# Nitrososphaera viennensis cofH2 (FO synthase subunit 2) [A0A060HQN5]

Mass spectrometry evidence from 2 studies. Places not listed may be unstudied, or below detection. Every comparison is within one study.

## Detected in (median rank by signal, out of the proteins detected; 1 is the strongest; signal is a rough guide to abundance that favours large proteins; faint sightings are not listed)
* cultured cells	#820 of 1200 (1 study)

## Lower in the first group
* 0 mM vs 0.25 mM inorganic carbon, with pyruvate [Nitrososphaera viennensis strain EN76 cultures]: quantified only in 0.25 mM C pyruvate (n=5)
* 0.1 mM vs 0.25 mM inorganic carbon, with pyruvate [Nitrososphaera viennensis strain EN76 cultures]: 1.6-fold (n=5)